Equus caballus CAVIN1, Caveolae associated protein 1

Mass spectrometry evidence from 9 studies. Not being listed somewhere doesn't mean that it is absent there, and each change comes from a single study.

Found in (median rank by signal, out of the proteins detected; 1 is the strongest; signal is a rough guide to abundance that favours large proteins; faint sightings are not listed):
• superficial digital flexor tendon: rank 66 of 4600 (1 study)
• common digital extensor tendon: rank 66 of 3800 (1 study)
• deep digital flexor tendon: rank 84 of 3900 (1 study)
• right ventricle: rank 110 of 4600 (1 study)
• left atrium: rank 120 of 3100 (3 studies, 87 to 180)
• articular cartilage: rank 140 of 3000 (1 study)
• right atrium: rank 170 of 3900 (2 studies, 110 to 240)
• left ventricle: rank 190 of 3600 (2 studies, 100 to 280)
• myofibroblasts: rank 470 of 3200 (1 study)
• dental pulp: rank 310 of 880 (1 study)
• endometrium: rank 620 of 2000 (1 study)

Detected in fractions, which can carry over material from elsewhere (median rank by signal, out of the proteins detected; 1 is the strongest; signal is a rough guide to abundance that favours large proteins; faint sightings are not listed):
• superficial digital flexor tendon, interfascicular matrix: rank 53 of 370 (1 study)